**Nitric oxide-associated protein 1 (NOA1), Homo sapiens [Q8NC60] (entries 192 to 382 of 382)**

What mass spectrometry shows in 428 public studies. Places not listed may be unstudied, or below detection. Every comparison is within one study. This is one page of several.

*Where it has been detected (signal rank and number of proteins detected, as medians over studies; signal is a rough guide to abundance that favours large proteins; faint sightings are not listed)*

• Caco-2 cells (Homo sapiens with Severe acute respiratory syndrome coronavirus 2)	#3300 of 4900 (3 studies, 3000 to 4100)
• pericytes (Homo sapiens with Severe acute respiratory syndrome coronavirus 2)	#3800 of 6500 (1 study)
• MOLT-4 cells	#3600 of 5600 (2 studies, 3000 to 4100)
• Hs 578T cells	#3600 of 5800 (1 study)
• foreskin fibroblasts	#4600 of 9000 (1 study)
• SIG-M5 cells	#3700 of 5800 (1 study)
• H441 cells	#4200 of 7600 (3 studies, 1500 to 4900)
• OCI-AML5 cells	#3700 of 5900 (1 study)
• LM2 cells	#4200 of 7400 (1 study)
• KG-1a cells	#3800 of 6000 (1 study)
• MelJuSo cells	#4000 of 6700 (1 study)
• lung	#4800 of 9800 (2 studies, 4600 to 5100)
• neural stem cells	#4500 of 8400 (2 studies, 4400 to 4600)
• luminal progenitor cells	#3800 of 5800 (1 study)
• JHOC-5 cells	#4100 of 6900 (2 studies, 3400 to 4800)
• A375R cells	#3700 of 5600 (1 study)
• ovarian clear cell carcinoma cells	#3900 of 6100 (1 study)
• DU145 cells	#3800 of 6000 (1 study)
• T24 cells	#4400 of 7700 (2 studies, 3200 to 5500)
• RS4;11 cells	#3800 of 5800 (1 study)
• iPSC-derived cardiomyocytes	#4600 of 8600 (2 studies, 4200 to 5100)
• THP-1 cells	#3900 of 6200 (4 studies, 2100 to 4400)
• PLB-985 cells	#3900 of 5900 (1 study)
• MRC-5 cells (Homo sapiens with Simian adenovirus Y25 with Severe acute respiratory syndrome coronavirus 2)	#3900 of 5900 (1 study)
• vertebra	#3800 of 5700 (1 study)
• BT-474 cells	#4000 of 6100 (3 studies, 1800 to 4200)
• AsPC-1 cells	#4200 of 6700 (1 study)
• HUVEC	#4300 of 7300 (2 studies, 3000 to 5600)
• TT cells	#4600 of 8100 (1 study)
• HUVEC-CS cells	#3900 of 5900 (1 study)
• MRC-5 cells	#4000 of 5900 (1 study)
• A673 cells	#4100 of 6300 (1 study)
• SK-N-BE(2) cells (Homo sapiens with Human alphaherpesvirus 3)	#3900 of 5600 (1 study)
• dermal microvascular endothelial cells	#4300 of 6700 (2 studies, 4100 to 4500)
• OECM-1 cells	#4300 of 6700 (1 study)
• cancer-associated fibroblasts	#4200 of 6400 (1 study)
• mesenchymal stem cells	#4200 of 6300 (1 study)
• SET-2 cells	#4100 of 5900 (1 study)
• H460 cells	#4300 of 6500 (1 study)
• Mono-Mac-6 cells	#4100 of 6000 (1 study)
• neural progenitor cells	#4600 of 7500 (2 studies, 4200 to 5000)
• KG-1 cells	#4200 of 6000 (1 study)
• LS180 cells	#5600 of 11000 (1 study)
• retinal pigment epithelium	#4500 of 7100 (1 study)
• HEK293 Flp-In cells	#5000 of 8400 (1 study)
• KBM-7 cells	#4700 of 7500 (1 study)
• brain endothelial cells	#5000 of 8500 (1 study)
• osteoblasts	#4600 of 7100 (1 study)
• IMR-90 cells	#4800 of 7500 (1 study)
• THP-1 macrophages	#4700 of 7100 (1 study)
• THP-1 macrophages (Homo sapiens with Vaccinia virus)	#4700 of 7200 (1 study)
• medulloblastoma	#4700 of 7200 (1 study)
• transplanted colon organoids	#4600 of 6700 (1 study)
• NCI-H1568 cells	#4800 of 7200 (1 study)
• Ewing sarcoma cells	#4800 of 7300 (1 study)
• prefrontal cortex	#5300 of 8500 (1 study)
• aortic endothelial cells	#5300 of 8600 (1 study)
• lung endothelial cells	#5300 of 8500 (1 study)
• Ishikawa cells	#4700 of 6800 (1 study)
• melanoma cells	#4900 of 7400 (1 study)
• colon organoids	#5000 of 7500 (1 study)
• BLM cells	#5200 of 7700 (1 study)
• GAMG cells	#5100 of 7400 (1 study)
• kidney endothelial cells	#5500 of 8500 (1 study)
• leukemic stem/progenitor cells	#5300 of 7800 (1 study)
• endothelial colony forming cells	#5700 of 8300 (1 study)

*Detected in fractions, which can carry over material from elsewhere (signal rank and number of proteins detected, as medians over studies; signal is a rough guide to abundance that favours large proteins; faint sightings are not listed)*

• K562 cells, mitochondria	#320 of 3100 (1 study)
• U2OS cells, mitochondria	#330 of 2100 (1 study)
• SH-SY5Y cells, mitochondria	#400 of 3000 (1 study)
• HepG2 cells, mitochondria	#340 of 1700 (1 study)
• HCT116 cells, mitochondria	#280 of 1000 (1 study)
• HEK293T cells, mitochondria	#740 of 2800 (1 study)
• PC-3 cells, membranes	#1100 of 4600 (1 study)
• HEK293 cells, mitochondria	#1700 of 6900 (3 studies, 1000 to 2100)
• fibroblasts, organelles	#1900 of 6700 (1 study)

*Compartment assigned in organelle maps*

• mitochondrion	U2OS cells, Flp-In 293 cells, liver, HEK293 cells, SGBS adipocytes, THP-1 cells, CFBE41o- cells, A549 cells

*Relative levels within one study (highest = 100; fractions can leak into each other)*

• biliary tract cancer cell lines 100, thyroid cancer cells 62, esophagus cancer cell lines 53, soft tissue cancer cell lines 50, down to haematopoietic and lymphoid cancer cell lines 26
• SK-BR-3 cells 100, HCC1569 cells 69, HCC1937 cells 69, HCC1954 cells 67, down to HCC1187 cells 47
• Kasumi-1 cells 100, PL-21 cells 90, SKM-1 cells 79, OCI-AML3 cells 76, down to MV4-11 cells 31
• SH-4 cells 100, SK-MEL-1 cells 83, G-361 cells 70, SK-MEL-3 cells 63, down to RPMI-7951 cells 34
• 697 cells 100, NALM-6 cells 80, SEM cells 78, HAL-01 cells 73, down to COG-LL-402h cells 35
• SU.86.86 cells 100, KYSE-270 cells 87, TT cells 49, COR-L24 cells 22
• skull 100, vertebra 67, pelvis 44
• Hep3B cells 100, HepG2 cells 80, HLF cells 68, HLE cells 66, down to SNU-182 cells 17
• A431 cells 100, SK-MEL-2 cells 88, NCI-H1975 cells 85, K562 cells 83, down to NCI-H2030 cells 29
• PANC-1 cells 100, Panc 10.05 cells 70, HPAC cells 55, AsPC-1 cells 29, down to MIA PaCa-2 cells 11
• U2OS cells 100, K562 cells 90, A549 cells 77, MCF7 cells 74, down to GAMG cells 10
• Hep3B cells 100, PH5CM-LTb1 cells 92, HepG2 cells 80, PH5CH-LTm cells 73, down to SNU-182 cells 17
• fractions of HEK293T cells: whole 100, REEP5-positive ER membrane vesicles 44, microsomes 27
• fractions of MDA-MB-231 cells: motile vesicles 100, blebbisomes 53, large extracellular vesicles 28, small extracellular vesicles 4

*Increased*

• human A1847 ovarian cancer cells; thalidomide-degrader-resistant vs parental: 1.9x (n=4)
• primary B cells isolated from human peripheral blood and cultured; EBV infection (2 days) vs uninfected: 2x (n=3)
• primary B cells isolated from human peripheral blood and cultured; EBV infection (4 days) vs uninfected: 2.3x (n=3)
• primary B cells isolated from human peripheral blood and cultured; EBV infection (7 days) vs uninfected: 2x (n=3)
• primary B cells isolated from human peripheral blood and cultured; EBV infection (14 days) vs uninfected: 1.9x (n=3)
• primary B cells isolated from human peripheral blood and cultured; EBV infection (28 days) vs uninfected: 1.9x (n=3)
• human HEK293 cells; MFN2-FLAG re-expression vs MFN2 knockout: 1.6x (n=5)
• day-12 induced neurons derived from human H9 embryonic stem cells; Torin vs untreated, in quintuple ER-phagy receptor knockout: 1.4x (n=3)
• human induced pluripotent stem cells 201B7 vs human dermal fibroblasts HDF1388 in culture; iPSC 201B7 vs parental dermal fibroblasts: 2.9x (n=3)
• human iPSC-derived cardiomyocytes; day 60 vs day 5 of maturation, cTnC D65A mutant: 3.8x (n=3)
• human SW620 colorectal adenocarcinoma cells vs human SW480 colorectal adenocarcinoma cells; SW620 vs SW480 cells: 1.4x (n=3)
• human UM-Chor1 chordoma cells expressing Cas9; TBXT-inhibiting DARPin D4 vs control DARPin E3_5, both with non-targeting sgRNA: 1.9x (n=3)
• human UM-Chor1 chordoma cells expressing Cas9; TBXT-inhibiting DARPin D4 vs control DARPin E3_5, both with IGFBP3 knockout: 1.7x (n=3)

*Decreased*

• human 1BR3-hTERT immortalized fibroblasts; 6 Gy irradiation (48 h) vs untreated, in PBRM1 knockout cells: 1.4x (n=2)
• human ASC/TERT1 adipose-derived mesenchymal stem cells carrying an empty vector; osteogenic induction for 14 days vs growth medium (day 0), mock control cells: 1.6x (n=3)
• cultured human cancer cells; IMT1 (48 h) vs untreated: 2.1x (n=5)
• cultured human cancer cells; IMT1 (96 h) vs untreated: 1.8x (n=5)
• 10-week cortical organoids differentiated from human induced pluripotent stem cells vs human induced pluripotent stem cells (UCLiOO017-A-1 line); cortical organoids (IDMA medium) vs undifferentiated iPSCs: quantified only in iPSC (n=3)
• human cultured cells; cysteine vs untreated: 1.8x (n=3)
• human DU145 prostate cancer cells; GC7 vs untreated: 2x (n=3)
• embryoid bodies differentiated from human hi12 iPSCs vs human hi12 induced pluripotent stem cells; embryoid bodies vs iPSCs: 1.8x (n=3)
• embryoid bodies differentiated from human H9 embryonic stem cells vs human H9 embryonic stem cells; embryoid body differentiation vs undifferentiated stem cells: 1.6x (n=3)
• embryoid bodies differentiated from human HS980 embryonic stem cells vs human HS980 embryonic stem cells; embryoid body differentiation vs undifferentiated stem cells: 1.6x (n=3)
• FACS-sorted erythroid cells from in vitro differentiation of human CD34+ hematopoietic stem and progenitor cells; late basophilic stage vs proerythroblast/early basophilic stage: 1.5x (n=4)
• human HEK293 cells; FLAG-UPF3A overexpression vs wild type: quantified only in wild type (n=4)
• human HEK293 cells; MRPS27 knockout vs wild type: quantified only in wild-type (n=4)
• human HEK293 Flp-In T-REx cells; ATP5MG-tFT expression vs no fusion protein: quantified only in no fusion (n=4)
• human HEK293 Flp-In T-REx cells; ATP5MG-tFT vs ILE-Deg-tFT expression: quantified only in ILE-Deg-tFT (n=4)
• human HEK293 cells; MFN2 knockout vs wild type: 1.8x (n=5)
• human HEK293 cells; COX6B1 knockout vs wild type: 3.3x (n=3)
• human HEK293 cells; ATP5F1B knockout vs wild type: 2.1x (n=3)
• human HEK293 cells; SDHA knockout vs control: 1.5x (n=3)
• human HEK293 wild-type cells; hypoxia (1% O2, 1 week) vs normoxia (21% O2): 1.6x (n=3)
• human HEK cells with inducible His-tagged SPG7; doxycycline-induced SPG7 E409Q vs uninduced (DMSO): 1.7x (n=5)
• human HEK293T cells; chronic heat stress 39 °C for 4 days vs 37 °C, wild type: 1.9x (n=3)
• human HEK293T cells; chronic heat stress 39 °C for 1 day vs 37 °C, Hsp90α knockout: 3.7x (n=3)
• human HEK293T cells; chronic heat stress 39 °C for 4 days vs 37 °C, Hsp90α knockout: 4x (n=3)
• human HEK293T cells; chronic heat stress 39 °C for 1 day vs 37 °C, Hsp90β knockout: 3.5x (n=3)
• human HEK293T cells; chronic heat stress 39 °C for 4 days vs 37 °C, Hsp90β knockout: 4.1x (n=3)
• proliferative early-passage human IMR90 lung fibroblasts; serum starvation (0.01% FBS, 1 day) vs complete medium: 1.7x (n=3)
• proliferative early-passage human IMR90 lung fibroblasts; hydrogen peroxide (2 h, lysed 24 h later) vs untreated: 2.1x (n=3)
• induced hepatocytes differentiated from human iPSCs in culture vs human induced pluripotent stem cells; induced hepatocytes vs iPSCs, both control: 3x (n=5)
• H9 human embryonic stem cells differentiating into induced neurons by NGN2 induction; day 1 vs day 0 of neuronal differentiation: 1.7x (n=2)
• H9 human embryonic stem cells differentiating into induced neurons by NGN2 induction; day 2 vs day 0 of neuronal differentiation: 2.4x (n=2)
• H9 human embryonic stem cells differentiating into induced neurons by NGN2 induction; day 4 vs day 0 of neuronal differentiation: 3.1x (n=2)
• H9 human embryonic stem cells differentiating into induced neurons by NGN2 induction; day 6 vs day 0 of neuronal differentiation: 4x (n=2); this study has 3 more such comparisons
• human iPSC-derived cells carrying doxycycline-inducible NGN2, cultured feeder-free; day 7 of neuronal induction vs undifferentiated iPSCs: 4.4x (n=3)
• human iPSC-derived cells carrying doxycycline-inducible NGN2, cultured feeder-free; day 14 of neuronal induction vs undifferentiated iPSCs: 3.5x (n=3)
• human iPSC-derived endothelial cells vs human induced pluripotent stem cells; iPSC-derived endothelial cells (day 21) vs undifferentiated iPSCs: 2.1x (n=3)
• human induced pluripotent stem cells differentiated into keratinocytes in culture; day 17 of differentiation vs day 0: 1.7x (n=5)
• human iPSC-derived macrophages (KOLF2 line) differentiated in culture; LPS (24 h) vs unstimulated: 1.5x (n=3)
• human KOLF2.1J iPSCs differentiated into neurons in culture; day 3 of neuronal differentiation vs undifferentiated iPSCs: 2.4x (n=5)
• human KOLF2.1J iPSCs differentiated into neurons in culture; day 7 of neuronal differentiation vs undifferentiated iPSCs: 4.8x (n=5)
• human KOLF2.1J iPSCs differentiated into neurons in culture; day 10 of neuronal differentiation vs undifferentiated iPSCs: 5.2x (n=5)
• human KOLF2.1J iPSCs differentiated into neurons in culture; day 14 of neuronal differentiation vs undifferentiated iPSCs: 5.6x (n=5); this study has 2 more such comparisons
• human NGN3-inducible iPSC-derived neurons (NGN3m line) differentiated in culture; day 1 vs day 0 of doxycycline-induced NGN3 differentiation: 1.9x (n=3)
• human NGN3-inducible iPSC-derived neurons (NGN3m line) differentiated in culture; day 3 vs day 0 of doxycycline-induced NGN3 differentiation: 3.1x (n=3)
• human NGN3-inducible iPSC-derived neurons (NGN3m line) differentiated in culture; day 5 vs day 0 of doxycycline-induced NGN3 differentiation: 2x (n=3)
• human iPSC-derived (KOLF2.1J) neurons differentiated for 21 days; HSV-1 (MOI 0.1, 5 days) vs mock infection: 2.2x (n=3)
• NP-40-soluble proteins of human K562 cells; heat shock (2 h recovery) vs mock shock: 1.5x (n=3)
• NP-40-soluble proteins of human K562 cells; heat shock (3 h recovery) vs mock shock: 1.4x (n=3)
• human LNCaP prostate cancer cells; GC7 vs untreated: 2.2x (n=3)
• human LUHMES cells differentiated towards neurons in culture; day 15 of differentiation vs day 0, wild type: 4.8x (n=3)
• human MCF10A cells; TGF-β1 (10 days) vs untreated: 1.4x (n=2)
• human MCF7 breast cancer cells; STARD7 shRNA knockdown vs control shRNA: 1.7x (n=3)
• human MCF7 breast cancer cells; long-term estrogen-deprived (LTED) vs parental, both serum-starved and unstimulated: 1.7x (n=3)
• human MCF7 breast cancer cells; long-term estrogen-deprived (LTED) cells in their own estrogen-free medium vs parental cells in normal medium: 1.6x (n=3)
• human MCF7 breast cancer cells; long-term estrogen deprivation vs parental regular medium: 1.7x (n=3)
• human MDA-MB-231 breast cancer cells; palbociclib (7 days) vs DMSO, in serum-containing medium: 1.6x (n=2)
• human MDA-MB-231 breast cancer cells; palbociclib (7 days) vs DMSO, serum-free medium for the last 24 h: 1.6x (n=3)
• human NCI-H1944 lung adenocarcinoma cells; IFN-γ (48 h) vs no IFN-γ, both with negative control siRNA: 1.3x (n=3)
• human NCI-H1944 lung adenocarcinoma cells; IFN-γ (48 h) vs no IFN-γ, both with PTP4A1 siRNA: 1.4x (n=3)
• human PaTu-8902 pancreatic cancer cells; 500 nM brequinar (7 days) vs DMSO: 1.3x (n=3)
• human PaTu-8902 pancreatic cancer cells; 5 uM brequinar (7 days) vs DMSO: 2.2x (n=3)
• human PC3 cells; compound T (48 h) vs DMSO: 2.7x (n=3)
• human ReNcell neural stem cells differentiated into neurons; day 3 vs day 0 of neuronal induction, 2D culture: 2.5x (n=2)
• human ReNcell neural stem cells differentiated into neurons; day 8 vs day 0 of neuronal induction, 2D culture: 3.2x (n=2)
• human ReNcell neural stem cells differentiated into neurons; day 18 vs day 0 of neuronal induction, 2D culture: 2.4x (n=2)
• human ReNcell neural stem cells differentiated into neurons; day 3 vs day 0 of neuronal induction, 3D culture: 2.1x (n=2); this study has 2 more such comparisons
• human SEM B-cell acute lymphoblastic leukemia cells carrying an auxin-inducible degron on CTCF; CTCF degradation by IAA (48 h) vs untreated: 1.4x (n=3)
• human SH-SY5Y neuroblastoma cells; differentiated vs undifferentiated, wild type: 1.6x (n=3)
• human SH-SY5Y neuroblastoma cells; differentiation for 10 days vs undifferentiated, wild type: 2.8x (n=3)
• human SUM159 breast cancer cells; MZ1-resistant vs parental: 4.2x (n=4)
• human SW1222 colorectal cancer cells; hypoxia vs normoxia, both at pH 6.4: 1.9x (n=3)
• human U251 glioblastoma cells; 10 µM L41 (72 h) vs untreated: 1.5x (n=3)

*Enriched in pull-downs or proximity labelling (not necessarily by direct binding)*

• poly(A) RNA-bound proteins from mitochondria isolated from 4-thiouridine-labelled human HEK293e cells; UV crosslinked vs non-crosslinked: quantified only in crosslinked (n=3)
• streptavidin pull-downs of biotinylated proteins from mitochondria of human HEK293 Flp-In T-REx cells expressing BirA* fusions; GTPBP8 S124A-BirA* vs mitochondrial targeting sequence-BirA* control: 3x (n=3)
• streptavidin pull-downs of biotin-labelled proteins from human HEK293 cells expressing mitochondrial matrix-targeted APEX2; MTS-APEX2 labelling pull-down vs negative control: quantified only in MTS-APEX2 (n=3)
• pull-downs with recombinant K57A-Rlig1 from lysates of human HEK293 Rlig1-knockout cells vs pull-downs with beads alone from lysates of human HEK293 Rlig1-knockout cells; K57A-Rlig1 pull-down vs bead control, menadione-treated cells: 2.7x (n=3)
• anti-Flag pull-downs from human HEK293 cells stably expressing Flag vector or Flag-GNL3; Flag-GNL3 pull-down vs Flag vector control pull-down: quantified only in Flag-GNL3 (n=3)
• antibody-guided proximity-labeling pull-downs from human HEK293T cells; anti-TOMM20 antibody vs control IgG: 5x (n=3)
• Strep-Tactin pull-downs from human HEK293T cell lysate; H1.2 pull-down vs empty beads: 690x (n=3)
• human 293T cells; organic solvent extraction followed by Ti4+-IMAC capture vs total cell lysate: quantified only in Ti4+-IMAC capture (n=3)
• anti-HA pull-downs from human Huh7.5 hepatoma cells; HA-tagged IGF2BP2 pull-down vs empty-vector control pull-down, mock-infected: quantified only in IGF2BP2 mock (n=5)

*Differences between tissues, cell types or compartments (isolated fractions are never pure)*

• Homo sapiens CD4+ T cells; membrane/organelle fraction vs cytosol, resting cells: 2.4x higher (n=3)
• Homo sapiens; foreskin fibroblasts vs H9 embryonic stem cells: 1.4x lower (n=3)
• Homo sapiens; foreskin fibroblasts vs HS980 embryonic stem cells: 1.6x lower (n=3)
• Homo sapiens foreskin fibroblasts; nuclear vs cytoplasmic fraction, mock-infected: 2.6x lower (n=3)
• human HEK293T cells expressing cleavable epitope-tagged REEP5; microsomes vs cell lysate: 3.7x lower (n=3)
• extracellular vesicles from human MDA-MB-231 breast cancer cells; MoVes vs small EVs: 23x higher (n=3)
• Homo sapiens; skull vs pelvis: 2.3x higher (n=15)